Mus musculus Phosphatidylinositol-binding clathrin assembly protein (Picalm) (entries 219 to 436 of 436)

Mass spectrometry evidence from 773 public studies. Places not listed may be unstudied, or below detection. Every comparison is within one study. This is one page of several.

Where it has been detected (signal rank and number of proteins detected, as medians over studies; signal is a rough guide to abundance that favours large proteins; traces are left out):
- lung tumor-derived cells: no. 1000 of 2000 (1 study)
- tendon: no. 1300 of 3000 (2 studies, 1200 to 1300)
- cancer-associated fibroblasts: no. 1700 of 5500 (1 study)
- neural progenitor cells: no. 1600 of 4600 (2 studies, 920 to 2300)
- cardiomyocytes: no. 1500 of 3900 (2 studies, 970 to 2000)
- Pfa1 embryonic fibroblasts: no. 1200 of 2800 (1 study)
- lymph node T cells: no. 2000 of 7000 (1 study)
- hippocampal CA pyramidal cell layer: no. 1500 of 3800 (1 study)
- round spermatids: no. 1900 of 6100 (2 studies, 1700 to 2000)
- intestinal epithelial cells: no. 2000 of 7300 (1 study)
- spleen T cells: no. 1400 of 3300 (1 study)
- soleus muscle: no. 1600 of 4500 (6 studies, 1100 to 2000)
- cortical thymic epithelial cells: no. 1300 of 2900 (1 study)
- liver-recruited macrophages: no. 1600 of 4600 (1 study)
- right ventricle: no. 1700 of 4800 (4 studies, 1300 to 2000)
- RIL-175 cells: no. 1000 of 1900 (1 study)
- NCU10K cells: no. 1500 of 3600 (1 study)
- osteoclasts: no. 1400 of 3400 (1 study)
- tail tendon: no. 1200 of 2300 (1 study)
- neural retina: no. 1900 of 6200 (2 studies, 1600 to 2300)
- muscle: no. 1400 of 3500 (2 studies, 1300 to 1600)
- hippocampal neurons: no. 2100 of 7300 (2 studies, 1900 to 2300)
- skeletal muscle: no. 1400 of 3500 (14 studies, middle half 1200 to 1900)
- embryo: no. 1800 of 5400 (2 studies, 1200 to 2400)
- neocortex: no. 1800 of 5100 (1 study)
- lens: no. 1400 of 3100 (2 studies, 1100 to 1700)
- skin: no. 1300 of 2700 (3 studies, 820 to 1400)
- small intestine epithelium: no. 1600 of 4200 (2 studies, 1100 to 2100)
- activated CD4+ T cells: no. 1700 of 4600 (2 studies)
- alveolar type 2 cells: no. 1500 of 3700 (1 study)
- bone marrow-derived dendritic cells (Mus musculus with Murine coronavirus): no. 1300 of 2600 (1 study)
- alveolar macrophages: no. 1600 of 4000 (1 study)
- B cells: no. 2100 of 6800 (2 studies, 1700 to 2500)
- lens fiber cells: no. 1200 of 2300 (1 study)
- cultured hippocampal neurons: no. 1700 of 4400 (1 study)
- calvaria: no. 1700 of 4600 (1 study)
- synovial fluid: no. 1100 of 2000 (1 study)
- T cells: no. 2000 of 6100 (3 studies, 1700 to 2800)
- Ba/F3 cells: no. 1800 of 4900 (3 studies, 1200 to 2000)
- peritoneal mast cells: no. 1800 of 4700 (1 study)
- small cell lung cancer cells: no. 2000 of 5700 (1 study)
- activated splenocytes: no. 1900 of 5000 (1 study)
- colon crypt stem cells: no. 1100 of 1600 (1 study)
- pancreas: no. 2300 of 7400 (2 studies, 2000 to 2500)
- Hoxb8-derived neutrophils: no. 1700 of 3900 (1 study)
- bone marrow inflammatory monocytes: no. 2200 of 6700 (1 study)
- cochlea: no. 1000 of 1500 (1 study)
- oocytes: no. 1600 of 3600 (4 studies, 1000 to 2200)
- dentate gyrus granule cell layer: no. 1700 of 3700 (1 study)
- medial prefrontal cortex: no. 1400 of 2400 (1 study)
- triceps brachii muscle: no. 1200 of 2000 (1 study)
- naive CD4+ T cells: no. 1500 of 3100 (3 studies, 1100 to 2000)
- monocytic MDSCs: no. 1200 of 1900 (1 study)
- bone marrow neutrophils: no. 1800 of 4000 (3 studies, 1500 to 2300)
- MPC3 cells: no. 1400 of 2500 (1 study)
- pancreatic cancer cells: no. 2400 of 7100 (1 study)
- lung adenocarcinoma cells: no. 2100 of 5500 (1 study)
- inhibitory forebrain neurons: no. 1700 of 3800 (1 study)
- oocytes and preimplantation embryos: no. 1400 of 2600 (1 study)
- tibialis anterior muscle: no. 1400 of 2500 (2 studies, 1100 to 1700)
- abscess interface (Mus musculus with Staphylococcus aureus): no. 1300 of 2200 (1 study)
- pre-B cells: no. 1600 of 3000 (2 studies, 1300 to 1800)
- spleen B cells: no. 2200 of 5900 (2 studies, 1900 to 2500)
- cecal submucosal edema: no. 1300 of 2100 (1 study)
- gastrocnemius muscle: no. 1900 of 4100 (3 studies, 1600 to 2100)
- sublingual gland: no. 1800 of 3900 (1 study)
- Paneth cells (Mus musculus with Salmonella enterica): no. 2000 of 4600 (1 study)
- lineage-negative bone marrow cells: no. 1900 of 4000 (1 study)
- Paneth cells: no. 2000 of 4600 (1 study)
- retinal progenitor cells: no. 2100 of 4700 (1 study)
- Purkinje cells: no. 1600 of 2600 (1 study)
- muscle satellite cells: no. 1600 of 2700 (1 study)
- submandibular gland: no. 1900 of 3900 (1 study)
- spermatogonia: no. 2400 of 5900 (2 studies, 2200 to 2600)
- rectus femoris muscle: no. 1600 of 2700 (1 study)
- quadriceps muscle: no. 1800 of 3100 (3 studies, 1200 to 1900)
- bone marrow pro/pre-B cells: no. 2000 of 4200 (1 study)
- ventral tegmental area: no. 1800 of 3200 (1 study)
- Y1 cells: no. 1900 of 3400 (1 study)
- C2C12 myotubes: no. 2000 of 3800 (3 studies, 2000 to 2300)
- preMegE bone marrow progenitors: no. 2200 of 4200 (1 study)
- MII oocytes: no. 2400 of 5200 (2 studies, 2300 to 2600)
- 1-cell embryo: no. 1700 of 2500 (1 study)
- intestinal crypts: no. 2200 of 4100 (1 study)
- late 2-cell embryo: no. 2500 of 5200 (2 studies, 2500 to 2600)
- saliva: no. 1800 of 2700 (1 study)
- late 1-cell embryo: no. 2600 of 5200 (2 studies, 2500 to 2700)
- cerebrospinal fluid: no. 1900 of 2800 (1 study)
- pluripotent stem cells: no. 3400 of 7000 (1 study)
- hematopoietic progenitor cells: no. 3400 of 6600 (1 study)
- E0771 cells: no. 3400 of 6000 (1 study)
- Hoxb8 progenitor cells: no. 3200 of 4800 (1 study)

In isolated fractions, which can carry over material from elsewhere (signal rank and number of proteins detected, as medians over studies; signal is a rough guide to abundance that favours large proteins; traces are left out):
- brain and spinal cord, myelin: no. 190 of 4400 (1 study)
- striatum, synaptosomes: no. 320 of 7800 (1 study)
- liver, extracellular matrix: no. 210 of 2800 (1 study)
- embryonic fibroblasts, membranes: no. 330 of 3700 (1 study)
- bone marrow-derived dendritic cells, phagosomes: no. 310 of 2300 (1 study)
- GT1-7 cells, mitochondria: no. 390 of 3400 (1 study)
- cortical cultures, culture medium (Mus musculus with Human alphaherpesvirus 1): no. 390 of 2600 (1 study)
- striatum, crude synaptosomes: no. 220 of 830 (1 study)
- blood plasma, extracellular vesicles: no. 330 of 1500 (1 study)
- Engelbreth-Holm-Swarm sarcoma, extracellular matrix: no. 350 of 1600 (1 study)
- tail tendon, soluble fraction: no. 440 of 2600 (1 study)
- cortical cultures, culture medium: no. 430 of 2500 (1 study)
- J774 macrophages, light membranes: no. 500 of 3100 (1 study)
- inferior colliculus, synaptosome-enriched P2 fraction: no. 620 of 4700 (1 study)
- bone marrow-derived macrophages, phagosomes: no. 420 of 2100 (1 study)
- heart left ventricle, soluble fraction: no. 620 of 3800 (1 study)
- E0771 LM2 cells, plasma membrane: no. 590 of 3300 (1 study)
- embryonic fibroblasts, cytoplasm: no. 460 of 2000 (1 study)
- intestinal organoids, mitochondria: no. 540 of 2700 (1 study)
- cancer-associated fibroblasts, culture medium: no. 630 of 3400 (1 study)
- bone marrow, membranes: no. 1000 of 8500 (1 study)
- RAW264.7 cells, phagosomes: no. 580 of 2800 (1 study)
- gonadal white adipocytes, culture medium: no. 920 of 6900 (1 study)
- brain, membranes: no. 700 of 3900 (1 study)
- hippocampus, synaptic membranes: no. 670 of 2900 (1 study)
- C2C12 cells, nucleus: no. 960 of 5800 (1 study)
- embryonic stem cells, nucleus: no. 950 of 5400 (2 studies, 690 to 1200)
- prefrontal cortex, synaptic membranes: no. 740 of 3100 (1 study)
- epiblast stem cells, chromatin: no. 850 of 4000 (1 study)
- embryonic stem cells, nuclear extract: no. 780 of 3200 (2 studies, 600 to 960)
- kidney, nuclear extract: no. 1200 of 7200 (1 study)
- liver, cytoplasm: no. 1200 of 6600 (1 study)
- GT1-7 cells, light organelle pellet: no. 890 of 3500 (1 study)
- brain, synaptic vesicles: no. 840 of 3100 (1 study)
- mesothelial cells, membranes: no. 1200 of 6000 (1 study)
- early differentiated embryonic stem cells, chromatin: no. 1000 of 4200 (1 study)
- T-cell blasts, exosomes: no. 870 of 3100 (1 study)
- small intestinal epithelial cells, membranes: no. 1200 of 6400 (1 study)
- striatum, synaptic membranes: no. 860 of 3000 (1 study)
- MH-S cells, extracellular vesicles: no. 1000 of 4300 (1 study)
- liver, nuclear extract: no. 1300 of 6500 (1 study)
- lung, nuclear extract: no. 1400 of 7400 (1 study)
- cerebral cortex, synaptosomes: no. 1400 of 6400 (2 studies)
- hippocampus, cytosol: no. 1500 of 7800 (1 study)
- brain, synaptoneurosomes: no. 1100 of 4300 (1 study)
- heart, membranes: no. 1200 of 4900 (1 study)
- cortical neuron neurites, neurites: no. 1200 of 4500 (1 study)
- cerebral cortex, cytosol: no. 1700 of 8200 (1 study)
- hippocampus, synaptosomes: no. 1300 of 4800 (3 studies, 430 to 1300)
- cerebral cortex, synaptoneurosomes: no. 1800 of 8600 (1 study)
- C2C12 cells, cytoplasm: no. 1700 of 6900 (1 study)
- bone marrow, cytoplasm: no. 1800 of 8000 (1 study)
- pluripotent stem cells, chromatin: no. 1500 of 5600 (1 study)
- brain microvessels, microvascular fragments: no. 2100 of 9100 (1 study)

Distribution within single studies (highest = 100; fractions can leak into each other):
- lung 100, thymus 63, spleen 46
- cultured microglia 100, microglia 60, BV-2 cells 26
- spleen 100, bone marrow 97, kidney 89, lung 84, down to heart 28
- dorsal spinal cord 100, sciatic nerve 58, dorsal root ganglion 48, paw skin 32
- fractions of neural stem cells: whole 100, nucleus 85, cytosol 50

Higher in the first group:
- primary B cells from mouse lymph nodes, activated in culture | LPS + IL-4 stimulation vs naive | 1.8× (n=3)
- blastocysts from C57BL/6J female x PWK/PhJ male mice, cultured in vitro from 8-cell embryos vs full-grown oocytes of C57BL/6J female mice | blastocyst vs full-grown oocyte | 1.5× (n=2)
- cerebellum of adult mice | insulin glargine vs vehicle, in Atm knockout | 1.8× (n=3)
- EpCAM+ colonic epithelial cells sorted from distal colon of C57BL/6 mice | wild-type C. rodentium-attached cells (6 dpi) vs uninfected | 1.3× (n=3)
- EpCAM+ colonic epithelial cells sorted from distal colon of C57BL/6 mice | CRM12 C. rodentium-attached cells (6 dpi) vs uninfected | 1.4× (n=3)
- EpCAM+ colonic epithelial cells sorted from distal colon of C57BL/6 mice | C. rodentium-attached vs non-attached cells, wild-type infection at 6 dpi | 1.3× (n=3)
- epididymal visceral white adipose tissue of mice | 8 weeks high-fat diet vs 8 weeks regular chow | 2.8× (n=5)
- epididymal visceral white adipose tissue of mice | 4 weeks high-fat diet then 4 weeks chow vs 8 weeks regular chow | 1.7× (n=5)
- hearts of 26-day-old Bud23 fl/fl mice | Bud23 knockout (Mck-Cre) vs Cre-negative littermate control | 1.7× (n=3)
- ultrapure mitochondria isolated from hearts of 17-week-old mice | Ssbp1 knockout vs control | 1.6× (n=5)
- heart tissue of mice | heterozygous Chchd10 mutant knock-in vs wild type | 1.7× (n=4)
- heart of young mice | cardiac-specific Cox10 knockout vs wild type | 1.4× (n=5)
- neutrophils differentiated from mouse Hoxb8 cells for 4 days vs mouse Hoxb8 cell-derived progenitors, before differentiation | day 4 neutrophils vs day 0 progenitors, control cells | 3.3× (n=3)
- immortalized adult-derived mouse microglial (IMG) cells | interleukin-4 (24 h) vs untreated, in Kdm5b knockout cells | 1.5× (n=3)
- whole lenses of postnatal day 1 C57BL/6J mice | K6W-Ub transgenic vs wild type, at postnatal day 1 | 1.4× (n=3)
- leukemia stem cell-enriched GFP+Kit+ bone marrow cells from mice transplanted with LSK cells transduced with an oncogene | AML1-ETO-driven vs MLL-AF9-driven leukemia | 3.7× (n=4)
- liver of C57BL/6N-background mice | Apc/Smad4 intestinal cancer cachexia vs wild-type littermates, females | 1.5× (n=2)
- liver of C57BL/6N-background mice | Apc/Smad4 intestinal cancer cachexia vs wild-type littermates, males | 1.4× (n=2)
- MutuDC dendritic cell line from mouse | CpG vs mock | 1.6× (n=3)
- mouse NIH-3T3 fibroblasts | valinomycin vs vehicle | 1.8× (n=3)
- mouse NIH/3T3 fibroblasts | cycloheximide vs control | 1.7× (n=4)
- oocytes isolated from mouse ovaries | postnatal day 15 vs day 10 | 1.7× (n=6)
- flow-sorted splenic CD4+ T cells from Plasmodium chabaudi-infected mice at day 6 of infection | activated (CD11a-positive) vs control (CD11a-negative) CD4+ T cells, in wild-type mice | 1.6× (n=3)
- flow-sorted splenic CD4+ T cells from Plasmodium chabaudi-infected mice at day 6 of infection | activated (CD11a-positive) vs control (CD11a-negative) CD4+ T cells, in P2rx7 knockout mice | 1.9× (n=3)
- superior mesenteric artery of 14-week-old mice | smooth muscle-specific LRP1 knockout vs wild type | 1.8× (n=4)

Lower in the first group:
- primary B cells from mouse lymph nodes | activated vs naive | 2.8× (n=3)
- B cells purified from lymph nodes of adult C57BL/6 mice | anti-CD40 (40 h) vs naive | 1.9× (n=3)
- B cells purified from lymph nodes of adult C57BL/6 mice | anti-CD40 + IL-4 (40 h) vs naive | 1.5× (n=3)
- B cells purified from lymph nodes of adult C57BL/6 mice | anti-IgM (40 h) vs naive | 2.9× (n=3)
- B cells purified from lymph nodes of adult C57BL/6 mice | anti-IgM + anti-CD40 (40 h) vs naive | 3.2× (n=3); this study has 2 more such comparisons
- cultured primary cortical neurons from mouse embryos (DIV7) | glutamate (240 min) vs untreated | 1.5× (n=3)
- mouse embryonic fibroblasts and early iPSC colonies during reprogramming with Yamanaka factors | CYLD-deficient vs wild-type, day 4 of reprogramming | 1.7× (n=3)
- mouse embryonic fibroblasts and early iPSC colonies during reprogramming with Yamanaka factors | day 3 vs day 0 of reprogramming, wild-type | 1.9× (n=3)
- mouse embryonic fibroblasts and early iPSC colonies during reprogramming with Yamanaka factors | day 3 vs day 0 of reprogramming, CYLD-deficient | 1.7× (n=3)
- immortalized mouse embryonic fibroblasts | Clpp knockout plus Lonp1 knockdown vs control | 1.6× (n=3)
- mouse embryonic stem cell-derived gastruloids | 72 h vs 0 h | 1.6× (n=3)
- mouse embryonic stem cell-derived gastruloids | 96 h vs 0 h | 1.6× (n=3)
- mouse embryonic stem cell-derived gastruloids | 120 h vs 0 h | 1.6× (n=3)
- liver of mice fed a choline-deficient, L-amino acid-defined, high-fat diet | CGI-58 ASO vs control ASO, both on CDAHFD | 1.6× (n=6)
- phagosomes isolated from RAW264.7 mouse macrophages | IFN-γ activation vs resting | 1.5× (n=3)

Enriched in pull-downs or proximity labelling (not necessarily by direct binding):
- streptavidin pull-downs of biotinylated proteins from cortex of adult mice with astrocyte-specific AAV expression | astrocyte TurboID pull-down vs tdTomato control pull-down, both PBS-injected | 3× (n=3)
- streptavidin pull-downs of biotinylated proteins from cortex of adult mice with astrocyte-specific AAV expression | astrocyte TurboID pull-down vs tdTomato control pull-down, both LPS-injected | 3.9× (n=3)
- anti-AP-2 alpha and control IgG immunoprecipitates from cerebellum of 8-week-old wild-type mice | AP-2 alpha immunoprecipitation vs control IgG immunoprecipitation | quantified only in AP-2 alpha IP (n=4)
- streptavidin pull-downs of biotinylated proteins from mouse cortical neurons | PSD95 turboID vs no turboID | 2.1× (n=2)
- streptavidin pull-downs from mouse cells expressing ectromelia virus C15 protein constructs | C15-TurboID proximity labeling vs 802-TurboID control | 3.5× (n=5)
- streptavidin pull-downs of BirA*-fusion proximity labeling in mouse embryonic fibroblasts (MEFs) | BirA*-Roquin-1 pull-down vs BirA* alone | 7.1× (n=4)
- streptavidin pull-downs from medial forebrain bundle of adult mice with APEX2 expressed in dopaminergic neurons | APEX2 labeling vs APEX2-negative control | 2.7× (n=4)
- streptavidin pull-downs from somatosensory cortex of Tlx3-Cre mice (layer 5 IT neurons) | PSD-targeted TurboID vs no TurboID | 2.9× (n=2)
- streptavidin pull-downs from somatosensory cortex of Sim1-Cre mice (layer 5 PT neurons) | PSD-targeted TurboID vs no TurboID | 2.6× (n=2)
- streptavidin pull-downs from sternocleidomastoid muscle of biotin-injected mice | neurofascin-155-TurboID proximity labelling vs no-TurboID control | quantified only in Nfasc-TurboID (n=2)
- streptavidin pull-downs from striatum of adult mice with APEX2 expressed in dopaminergic neurons | APEX2 labeling vs APEX2-negative control | 12× (n=4)
- streptavidin pull-downs from ventral midbrain of adult mice with APEX2 expressed in dopaminergic neurons | APEX2 labeling vs APEX2-negative control | 3.8× (n=4)

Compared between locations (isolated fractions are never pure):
- Mus musculus synaptic membranes | cerebellum vs hippocampus, males | 1.7× lower (n=4)
- Mus musculus | GFP-positive interneurons vs GFP-negative cells, both from sham mice | 5.5× lower (n=6)
- Mus musculus | GFP-positive interneurons vs GFP-negative cells, both sham | 4× lower (n=6)
- Mus musculus | dorsal spinal cord vs dorsal root ganglia | 2.1× higher (n=6)
- FACS-sorted cells from mouse embryonic stem cell-derived gastruloids | BFP-positive vs reporter-negative cells | 1.5× higher (n=3)
- Mus musculus | heart vs skeletal muscle | 2.5× lower (n=4)
- Mus musculus nuclear extract | kidney vs liver, ZT7 | 1.6× higher (n=3)
- Mus musculus | lung vs kidney | quantified only in lung (n=3)
- mouse neural stem cells | nucleus vs cytosol | 1.6× higher (n=4)
- Mus musculus | preCFU-E vs preMegE, both wild type | 2.3× higher (n=3)
- Mus musculus T-cell blasts | exosomes vs parental cell lysate | 3.1× higher (n=3)
- Mus musculus T-cell blasts | exosomes vs parental cell lysate | 1.7× higher (n=3)

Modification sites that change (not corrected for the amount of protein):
- S307 phosphorylation (Q7M6Y3): mouse embryonic stem cells grown in SILAC medium | etoposide (0.5 µM, 4 h) vs untreated | 1.7× higher (n=2)
- S311 phosphorylation (Q7M6Y3): Erk1-knockout, Erk2-null mouse embryonic stem cells expressing analogue-sensitive Erk2 Q103A and inducible cRAF-ErT2 | 4OHT induction of cRAF-ErT2 (2 h) vs non-induced, both with DMSO | 3× lower (n=3)
- S443 phosphorylation (Q7M6Y3): ULK1/ULK2 double knockout mouse embryonic fibroblasts | human ULK1 re-expression vs vector control, both starved in HBSS | 4.3× higher (n=5)